## CRRSP38 Cysteine-rich repeat secretory protein 38 in Arabidopsis thaliana [Q9LRJ9]

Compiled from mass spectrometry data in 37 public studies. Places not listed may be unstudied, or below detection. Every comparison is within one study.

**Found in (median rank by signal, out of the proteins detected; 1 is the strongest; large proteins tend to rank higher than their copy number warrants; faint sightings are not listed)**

  leaf [rank 930 of 3100 (8 studies, middle half 540 to 1800)]
  shoot [rank 1400 of 6000 (3 studies, 910 to 1400)]
  seedling (Arabidopsis thaliana with Actinacidiphila cocklensis) [rank 890 of 2400 (1 study)]
  leaf epidermis [rank 1100 of 3700 (1 study)]
  seedling (Arabidopsis thaliana with Actinacidiphila bryophytorum) [rank 940 of 2400 (1 study)]
  seedling [rank 1400 of 4300 (9 studies, middle half 1300 to 1800)]
  whole plant [rank 1600 of 4500 (4 studies, 980 to 2500)]
  leaf epidermis (Arabidopsis thaliana with Fusarium graminearum) [rank 1400 of 3600 (1 study)]
  root [rank 3200 of 6600 (5 studies, 380 to 4300)]
  seed [rank 3800 of 7800 (1 study)]

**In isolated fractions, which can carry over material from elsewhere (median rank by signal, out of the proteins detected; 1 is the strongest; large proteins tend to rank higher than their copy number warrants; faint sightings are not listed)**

  leaf apoplast, apoplastic fluid (Arabidopsis thaliana with Albugo candida) [rank 69 of 2000 (1 study)]
  rosette, apoplast [rank 79 of 820 (1 study)]
  leaf apoplast, apoplastic fluid (Arabidopsis thaliana with Albugo laibachii) [rank 190 of 2000 (1 study)]
  leaf apoplast, apoplastic fluid [rank 160 of 1400 (2 studies, 100 to 220)]
  seedling, culture medium [rank 140 of 950 (2 studies, 33 to 260)]
  leaf, apoplastic fluid [rank 360 of 1300 (1 study)]

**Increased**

  pNHP1 line vs wild type [leaves of 28-day-old Arabidopsis thaliana plants]: 4.7x (n=3)
  pNHP2 line vs wild type [leaves of 28-day-old Arabidopsis thaliana plants]: 4.8x (n=3)
  deg158 triple mutant vs wild type, normal light [leaves of 5-week-old Arabidopsis thaliana Col-0 plants]: 5.8x (n=4)
  24 h white light vs 0 h (etiolated) [whole seedlings of Arabidopsis thaliana Col-0 grown 3 days in the dark]: 2.1x (n=3)
  48 h white light vs 0 h (etiolated) [whole seedlings of Arabidopsis thaliana Col-0 grown 3 days in the dark]: 4.2x (n=3)
  72 h white light vs 0 h (etiolated) [whole seedlings of Arabidopsis thaliana Col-0 grown 3 days in the dark]: 4x (n=3)
  150 mM NaCl for 2 days vs untreated, in Col-0 [seedlings of Arabidopsis thaliana Col-0]: 1.7x (n=3)
  var1-1 mutant vs wild type, under cold stress at 12 °C [whole Arabidopsis thaliana plants]: 2.2x (n=3)

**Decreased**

  10 mM KNO3 vs 1 mM KNO3, in anac mutant [roots of 11-day-old Arabidopsis thaliana seedlings]: 1.8x (n=3)

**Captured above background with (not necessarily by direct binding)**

  M1-linked tetraubiquitin pull-down vs monoubiquitin [pull-downs from leaves of four-week-old Arabidopsis thaliana plants 24 h after inoculation with Pseudomonas syringae pv. maculicola ES4326]: 2.7x (n=3)
  M1-linked tetraubiquitin pull-down vs monoubiquitin [pull-downs from leaves of four-week-old Arabidopsis thaliana plants 24 h after spraying with 0.5 mM salicylic acid]: 2.4x (n=3)
  AtGRP7 RNA bait pull-down vs empty beads [AtGRP7 RNA-bait pull-downs from nuclear protein extract of Arabidopsis thaliana seedlings vs empty-bead pull-downs from nuclear protein extract of Arabidopsis thaliana seedlings]: 2.8x (n=4)
  NRL5-miniTurbo pull-down vs promoter-only YFP-miniTurbo, both on control plates [miniTurbo proximity-labelling pull-downs from Arabidopsis thaliana seedlings]: 3.2x (n=6)